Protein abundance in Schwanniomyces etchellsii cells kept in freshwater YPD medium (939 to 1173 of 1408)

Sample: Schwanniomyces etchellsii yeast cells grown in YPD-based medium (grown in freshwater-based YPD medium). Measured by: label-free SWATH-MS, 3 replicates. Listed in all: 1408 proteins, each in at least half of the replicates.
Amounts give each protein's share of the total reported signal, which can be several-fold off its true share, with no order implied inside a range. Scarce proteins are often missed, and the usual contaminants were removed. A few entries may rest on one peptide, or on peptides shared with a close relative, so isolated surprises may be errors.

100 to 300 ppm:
id	name	organism
A0A202G4P1		
A0A510P5A9		
A0A512UG52		
ATY40_BA7500168	BA75_00168T0	Komagataella pastoris
Cd36_32590	Pyrimidine-specific carbamoyl phosphate synthase-aspartate carbamoyl transferase	Candida dubliniensis
CORT_0B00530	Superoxide dismutase [Cu-Zn]	Candida orthopsilosis
CTRG_05764	Ribosome assembly factor mrt4	Candida tropicalis
CYR1	cysteine--tRNA ligase	Wickerhamomyces ciferrii
DEHA2D17842g	DNA sliding clamp PCNA	Debaryomyces hansenii
DEHA2D17908g	ribose-phosphate diphosphokinase	Debaryomyces hansenii
DEHA2F24156g	DEHA2F24156p	Debaryomyces hansenii
DEHA2G10714g	Cyclin-dependent kinase 1	Debaryomyces hansenii
KAFR0E02630	Adenylate kinase	Kazachstania africana
KAFR0H01930	RuvB-like helicase	Kazachstania africana
LELG_02655	Cytochrome b-c1 complex subunit Rieske, mitochondrial	Lodderomyces elongisporus
MVD1	Diphosphomevalonate decarboxylase	Candida albicans
NUAM	NADH-ubiquinone oxidoreductase 78 kDa subunit, mitochondrial	Komagataella phaffii
Piso0_000092	Piso0_000092 protein	Pichia sorbitophila
Piso0_000927	arginine--tRNA ligase	Pichia sorbitophila
Piso0_001629	Translation initiation factor RLI1	Pichia sorbitophila
Piso0_005696	Piso0_005696 protein	Pichia sorbitophila
S6EFV2		
S6EMT7		
S6EWL2		
TPHA0H02750	Alanine--tRNA ligase	Tetrapisispora phaffii

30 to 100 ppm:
symbol	protein	organism
A0A421JK25		
A0A510P0I0		
A0A510P4P4		
A0A510P5Z5		
A0A510P7X5		
A0A512U8W3		
A0A512UBA5		
A0A512UDU7		
A0A512ULD1		
A0A512UM83		
A0A512UMK8		
AC631_00316	Fatty acid synthase subunit beta	Debaryomyces fabryi
AROC	Chorismate synthase	Scheffersomyces stipitis
AWRI3580_g3206	Vacuolar proton pump subunit B	Hanseniaspora uvarum
B0A52_03503	glycine--tRNA ligase	Exophiala mesophila
B5TYI1	Xylitol dehydrogenase	Scheffersomyces shehatae
B9J08_000993	Transcription factor CBF/NF-Y/archaeal histone domain-containing protein	Candidozyma auris
B9J08_002459	Sphingolipid long chain base-responsive protein LSP1	Candidozyma auris
B9J08_003138	ATP synthase subunit 4	Candidozyma auris
BN7_4604	Presequence translocated-associated motor subunit PAM17	Wickerhamomyces ciferrii
BN7_6176	Eukaryotic translation initiation factor 5A	Wickerhamomyces ciferrii
BOH78_1411	3,4-dihydroxy-2-butanone 4-phosphate synthase	Pichia kudriavzevii
C5L36_0C06920	Histidine--tRNA ligase, mitochondrial	Pichia kudriavzevii
CAALFM_C500260WA	Ribose-phosphate pyrophosphokinase 1	Candida albicans
CAJ1	DnaJ-like protein	Scheffersomyces stipitis
CANINC_002906	Elongation factor 2	Pichia inconspicua
CANINC_003475	Eukaryotic translation initiation factor 5B	Pichia inconspicua
CANINC_004803	Elongation factor 1-alpha	Pichia inconspicua
CANTEDRAFT_104082	Threonine--tRNA ligase, cytoplasmic	Candida tenuis
CANTEDRAFT_112891	S-(hydroxymethyl)glutathione dehydrogenase	Candida tenuis
CANTEDRAFT_113283	Glutamate dehydrogenase	Candida tenuis
CANTEDRAFT_114184	Isocitrate dehydrogenase [NADP]	Candida tenuis
CANTEDRAFT_114816	DNA-directed RNA polymerases I, II, and III subunit RPABC1	Candida tenuis
CANTEDRAFT_115317	Methionine aminopeptidase	Candida tenuis
CANTEDRAFT_130352	Peptide chain release factor eRF/aRF subunit 1	Candida tenuis
CANTEDRAFT_131596	Glycogen [starch] synthase	Candida tenuis
CAWG_00963	Heat shock protein SSA2	Candida albicans
CAWG_03300	Vacuolar protein 8	Candida albicans
CAWG_04652	Enoyl reductase (ER) domain-containing protein	Candida albicans
Cd36_72490	Thioredoxin peroxidase, putative	Candida dubliniensis
Cd36_84800	Fatty acid synthase subunit alpha	Candida dubliniensis
CDC60	leucine--tRNA ligase	Sugiyamaella lignohabitans
CLUG_00086	Cerevisin	Clavispora lusitaniae
CLUG_00875	DNA-directed RNA polymerase II subunit RPB3	Clavispora lusitaniae
CLUG_01237	Nucleosome assembly protein	Clavispora lusitaniae
CLUG_02007	Serine/threonine-protein phosphatase	Clavispora lusitaniae
CLUG_02668	Deoxyhypusine synthase	Clavispora lusitaniae
CLUG_02990	Anthranilate phosphoribosyltransferase	Clavispora lusitaniae
CLUG_03164	DNA-directed RNA polymerases I, II, and III subunit RPABC3	Clavispora lusitaniae
CLUG_03849	2-oxoglutarate reductase	Clavispora lusitaniae
CLUG_04257	NADH:ubiquinone reductase (non-electrogenic)	Clavispora lusitaniae
CLUG_04366	hydroxyacylglutathione hydrolase	Clavispora lusitaniae
CLUG_04375	peptide-methionine (S)-S-oxide reductase	Clavispora lusitaniae
CORT_0A04090	Acc1 acetyl-coenzyme-A carboxylase	Candida orthopsilosis
CORT_0A04240	Cox5 cytochrome oxidase subunit V	Candida orthopsilosis
CORT_0A11600	Phosphoribosyltransferase domain-containing protein	Candida orthopsilosis
CORT_0B02470	Serine/threonine-protein kinase CST20	Candida orthopsilosis
CORT_0B07880	Homoserine dehydrogenase	Candida orthopsilosis
CORT_0E00750	Protein HGH1 homolog	Candida orthopsilosis
CPA2	Carbamoyl phosphate synthase arginine-specific large chain	Candida albicans
CPA2	Carbamoyl phosphate synthase arginine-specific large chain	Komagataella pastoris
CPAR2_206770	Transcription factor IWS1	Candida parapsilosis
CPAR2_301060	DNA-directed RNA polymerase subunit beta	Candida parapsilosis
CPAR2_302670	Importin subunit alpha	Candida parapsilosis
CPAR2_403100	mRNA decay factor PAT1 domain-containing protein	Candida parapsilosis
CTRG_00555	ATPase V1 complex subunit H C-terminal domain-containing protein	Candida tropicalis
CTRG_01445	Translation initiation factor eIF2B subunit beta	Candida tropicalis
CTRG_04592	Transcription elongation factor	Candida tropicalis
CTRG_04649	Eukaryotic translation initiation factor 2A	Candida tropicalis
CTRG_05240	Inositol hexakisphosphate and diphosphoinositol-pentakisphosphate kinase	Candida tropicalis
DEHA2A02838g	DEHA2A02838p	Debaryomyces hansenii
DEHA2A06776g	Replication protein A subunit	Debaryomyces hansenii
DEHA2A06886g	aromatic-amino-acid transaminase	Debaryomyces hansenii
DEHA2A10758g	DEHA2A10758p	Debaryomyces hansenii
DEHA2A11220g	DEHA2A11220p	Debaryomyces hansenii
DEHA2B15268g	DEHA2B15268p	Debaryomyces hansenii
DEHA2C07722g	valine--tRNA ligase	Debaryomyces hansenii
DEHA2C10912g	4-nitrophenylphosphatase	Debaryomyces hansenii
DEHA2C17116g	DEHA2C17116p	Debaryomyces hansenii
DEHA2D01452g	ferric-chelate reductase (NADPH)	Debaryomyces hansenii
DEHA2D03124g	DEHA2D03124p	Debaryomyces hansenii
DEHA2D04510g	DEHA2D04510p	Debaryomyces hansenii
DEHA2D13134g	Serine/threonine-protein phosphatase	Debaryomyces hansenii
DEHA2D13244g	DEHA2D13244p	Debaryomyces hansenii
DEHA2F01100g	Fructose-1,6-bisphosphatase	Debaryomyces hansenii
DEHA2F01804g	Inosine-5'-monophosphate dehydrogenase	Debaryomyces hansenii
DEHA2F02464g	DEHA2F02464p	Debaryomyces hansenii
DEHA2F03608g	DEHA2F03608p	Debaryomyces hansenii
DEHA2F05698g	DEHA2F05698p	Debaryomyces hansenii
DEHA2F09900g	DEHA2F09900p	Debaryomyces hansenii
DEHA2F20680g	DEHA2F20680p	Debaryomyces hansenii
DEHA2F25762g	Pyridoxal phosphate homeostasis protein	Debaryomyces hansenii
DEHA2G08822g	Phospho-2-dehydro-3-deoxyheptonate aldolase	Debaryomyces hansenii
DIM1	rRNA adenine N(6)-methyltransferase	Scheffersomyces stipitis
FAS2	Fatty acid synthase subunit alpha	Scheffersomyces stipitis
FAS2	Fatty acid synthase subunit alpha	Talaromyces islandicus
G210_1004	Putative dioxygenase	Candida maltosa
G210_1059	Mitochondrial import inner membrane translocase subunit	Candida maltosa
G210_1220	Uncharacterized protein	Candida maltosa
G210_1296	Elongation factor 1-beta	Candida maltosa
G210_1643	Alpha-glucosidase	Candida maltosa
G210_1673	dihydroxy-acid dehydratase	Candida maltosa
G210_2162	Protein phosphatase	Candida maltosa
G210_3551	Delta(24(24(1)))-sterol reductase	Candida maltosa
G210_3584	Vesicle transport V-snare protein, putative	Candida maltosa
G210_3935	Ribosomal protein, large subunit, putative	Candida maltosa
G210_4211	Bifunctional purine biosynthetic protein (Phosphoribosylamine-glycine ligase/phosphoribosylformylglycinamidine cyclo-ligase), putative	Candida maltosa
G210_4497	ATP-dependent RNA helicase DBP5	Candida maltosa
GCN1	eIF-2-alpha kinase activator GCN1	Komagataella pastoris
GCV2	Glycine cleavage system P protein	Scheffersomyces stipitis
GLR1	Glutathione reductase	Scheffersomyces stipitis
GNLVRS02_ARAD1C18480g	Histidine--tRNA ligase, mitochondrial	Blastobotrys adeninivorans
GSC1	1,3-beta-glucan synthase	Candida albicans
HPODL_02878	Mitochondrial peroxiredoxin PRX1	Ogataea parapolymorpha
HPODL_03746	Crh-like protein	Ogataea parapolymorpha
I2K057		
I7A6B3	DNA-directed RNA polymerase subunit beta	Pichia etchellsii
ILV1	Threonine dehydratase	Kluyveromyces marxianus
ILV1	Threonine dehydratase	Komagataella phaffii
KAFR0E01170	Serine--tRNA ligase, cytoplasmic	Kazachstania africana
KAFR0F04040	Phosphoribosylformylglycinamidine synthase	Kazachstania africana
KAP95	Importin-95	Komagataella phaffii
KLLA0_A07843g	Thymidylate synthase	Kluyveromyces lactis
KLMA_10030	sphingolipid C(9)-methyltransferase	Kluyveromyces marxianus
KLTH0A05302g	KLTH0A05302p	Lachancea thermotolerans
KLTH0B00946g	KLTH0B00946p	Lachancea thermotolerans
KLTH0E12672g	Glucose-6-phosphate isomerase	Lachancea thermotolerans
Kpol_1003p15	Nucleolar protein 2	Vanderwaltozyma polyspora
LAME_0B05160G	Fatty acid synthase subunit alpha	Lachancea meyersii
LELG_00689	Protein ARG5,6, mitochondrial	Lodderomyces elongisporus
LELG_01486	Tubulin beta chain	Lodderomyces elongisporus
LELG_02490	Acetyl-coenzyme A synthetase	Lodderomyces elongisporus
LELG_02510	Eukaryotic peptide chain release factor GTP-binding subunit	Lodderomyces elongisporus
LELG_04984	Dipeptidyl peptidase 3	Lodderomyces elongisporus
LELG_05020	Acetyltransferase component of pyruvate dehydrogenase complex	Lodderomyces elongisporus
LSM1	U6 snRNA-associated Sm-like protein LSm1	Blastobotrys adeninivorans
MEF1	Elongation factor G, mitochondrial	Candida tenuis
MLS1.2	Malate synthase	Scheffersomyces stipitis
MPUL0A06150	Pescadillo homolog	Metschnikowia aff.
MPUL0A08690	Golgi phosphoprotein 3	Metschnikowia aff.
MPUL0B02010	glucose-6-phosphate 1-epimerase	Metschnikowia aff.
MPUL0D04570	Ribosome biogenesis protein ERB1	Metschnikowia aff.
MPUL0E00380	ATP-dependent RNA helicase DHH1	Metschnikowia aff.
MPUL0G00360	Chitin biosynthesis protein CHS5	Metschnikowia aff.
PaG_03299	Uncharacterized protein	Moesziomyces aphidis
PAS_chr4_0506	Proteasome subunit alpha type	Komagataella phaffii
PCK1	Phosphoenolpyruvate carboxykinase (ATP)	Candida dubliniensis
PGUG_00251	Coatomer subunit beta	Meyerozyma guilliermondii
PGUG_00691	Serine--tRNA ligase, cytoplasmic	Meyerozyma guilliermondii
PGUG_01152	Importin-95	Meyerozyma guilliermondii
PGUG_01177	Uncharacterized protein	Meyerozyma guilliermondii
PGUG_01732	Band 7 domain-containing protein	Meyerozyma guilliermondii
PGUG_01904	Carbonic anhydrase	Meyerozyma guilliermondii
PGUG_02689	purine-nucleoside phosphorylase	Meyerozyma guilliermondii
PGUG_03010	LsmAD domain-containing protein	Meyerozyma guilliermondii
PGUG_03060	Cys-Gly metallodipeptidase DUG1	Meyerozyma guilliermondii
PGUG_03301	S-adenosylmethionine synthase	Meyerozyma guilliermondii
PGUG_03746	MIF4G domain-containing protein	Meyerozyma guilliermondii
PGUG_04310	Histidine--tRNA ligase, mitochondrial	Meyerozyma guilliermondii
PGUG_05819	Transcription elongation factor Spt6	Meyerozyma guilliermondii
PICST_47790	Ubiquitin-conjugating enzyme E2 2	Scheffersomyces stipitis
PICST_82202	Eukaryotic translation initiation factor 5B	Scheffersomyces stipitis
PICST_88728	Uncharacterized protein	Scheffersomyces stipitis
Piso0_000379	Piso0_000379 protein	Pichia sorbitophila
Piso0_000698	Prohibitin	Pichia sorbitophila
Piso0_000952	Probable electron transfer flavoprotein subunit beta	Pichia sorbitophila
Piso0_001454	Plasma membrane ATPase	Pichia sorbitophila
Piso0_001680	Phosphoribosylaminoimidazole carboxylase	Pichia sorbitophila
Piso0_001775	Vacuolar proton pump subunit B	Pichia sorbitophila
Piso0_001851	Isocitrate dehydrogenase [NADP]	Pichia sorbitophila
Piso0_002113	Piso0_002113 protein	Pichia sorbitophila
Piso0_002181	Piso0_002181 protein	Pichia sorbitophila
Piso0_002546	Lipoyl synthase, mitochondrial	Pichia sorbitophila
Piso0_002728	C-1-tetrahydrofolate synthase, cytoplasmic	Pichia sorbitophila
Piso0_003362	NADH dehydrogenase [ubiquinone] iron-sulfur protein 4, mitochondrial	Pichia sorbitophila
Piso0_003410	DNA-directed RNA polymerase subunit	Pichia sorbitophila
Piso0_003416	Adenylosuccinate synthetase	Pichia sorbitophila
Piso0_003467	Piso0_003467 protein	Pichia sorbitophila
Piso0_003916	Small ribosomal subunit protein eS1	Pichia sorbitophila
Piso0_004520	Piso0_004520 protein	Pichia sorbitophila
Piso0_004802	Protein transport protein SEC31	Pichia sorbitophila
Piso0_004840	Piso0_004840 protein	Pichia sorbitophila
Piso0_004882	Piso0_004882 protein	Pichia sorbitophila
Piso0_005255	Piso0_005255 protein	Pichia sorbitophila
Piso0_005446	Piso0_005446 protein	Pichia sorbitophila
Piso0_005740	Actin-related protein 2/3 complex subunit 4	Pichia sorbitophila
POL30	DNA sliding clamp PCNA	Scheffersomyces stipitis
R9XJU5		
RPL32	Ribosomal 60S subunit protein L32	Sugiyamaella lignohabitans
RPT4	Proteasome regulatory particle base subunit	Candida albicans
S6EH19		
SBOR_5404	Fatty acid synthase subunit alpha	Sclerotinia borealis
SOCG_02544	6-phosphogluconate dehydrogenase, decarboxylating	Schizosaccharomyces octosporus
SPF1	Ion-transporting P-type ATPase	Candida albicans
SUP35	Eukaryotic peptide chain release factor GTP-binding subunit	Candida albicans
SYE1	glutamate--tRNA ligase	Scheffersomyces stipitis
SYR1	arginine--tRNA ligase	Scheffersomyces stipitis
TBLA0D03900	Iron-sulfur cluster assembly protein	Henningerozyma blattae
TBLA0I01320	Glucose-6-phosphate 1-epimerase	Henningerozyma blattae
TDEL0B00270	Major facilitator superfamily (MFS) profile domain-containing protein	Torulaspora delbrueckii
TDEL0B01820	5-aminolevulinate synthase	Torulaspora delbrueckii
TDEL0B04930	Small ribosomal subunit protein uS4m	Torulaspora delbrueckii
TIM23	Mitochondrial import inner membrane translocase subunit TIM23	Scheffersomyces stipitis
TPHA0C02840	Rab GDP dissociation inhibitor	Tetrapisispora phaffii
TPHA0F03420	Fumarate reductase	Tetrapisispora phaffii
TRM5	tRNA (guanine(37)-N1)-methyltransferase	Scheffersomyces stipitis
VMA6	V-type proton ATPase subunit	Scheffersomyces stipitis
W97_04217	Proteasome subunit beta type-3	Coniosporium apollinis
W97_04235	glutamine--fructose-6-phosphate transaminase (isomerizing)	Coniosporium apollinis
WICANDRAFT_62212	Cell division control protein 48	Wickerhamomyces anomalus